Homo sapiens MYT1L – Myelin transcription factor 1-like protein

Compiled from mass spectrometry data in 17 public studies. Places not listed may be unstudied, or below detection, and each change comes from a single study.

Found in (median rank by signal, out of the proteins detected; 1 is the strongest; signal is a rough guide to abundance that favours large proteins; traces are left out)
- iPSC-derived midbrain dopaminergic neurons: #2500 of 6800 (2 studies, 1900 to 3100)
- hCMEC/D3 cells: #2100 of 3200 (1 study)
- iPSC-derived neural cells: #4100 of 8300 (1 study)
- interventricular septum: #3600 of 5400 (1 study)
- dermal fibroblasts: #4200 of 7100 (2 studies, 3400 to 5000)
- K562 cells: #3900 of 6100 (2 studies, 3300 to 4500)
- trophectoderm-like cells: #5000 of 8600 (1 study)
- iPSC-derived dopaminergic neurons: #5500 of 8800 (1 study)

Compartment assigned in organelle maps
- nucleus: NCI-H2009 cells, iNeurons
- cytosol (UniProt gives nucleus and chromosome): NCI-H1568 cells

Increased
- 10-week cortical organoids differentiated from human induced pluripotent stem cells vs human induced pluripotent stem cells (UCLiOO017-A-1 line) | cortical organoids (IDMA medium) vs undifferentiated iPSCs | quantified only in IDMA organoid (n=3)

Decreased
- human hiPSC-derived Ngn2-induced neurons vs human hiPSCs | Ngn2-induced neurons (18 days) vs hiPSCs | 2.4-fold (n=2)
- human induced pluripotent stem cells 201B7 vs human dermal fibroblasts HDF1388 in culture | iPSC 201B7 vs parental dermal fibroblasts | quantified only in Fibroblasts (n=3)
- human iPSC-derived (KOLF2.1J) neurons differentiated for 21 days | H1N1 (MOI 5, 48 h) vs mock infection | 1.9-fold (n=3)
- human iPSC-derived (KOLF2.1J) neurons differentiated for 21 days | H1N1 (MOI 5, 5 days) vs mock infection | 3.3-fold (n=3)
- intact dorsal forebrain-enriched telencephalic organoids grown from human H9 embryonic stem cells | day 120 vs day 90 | 1.6-fold (n=3)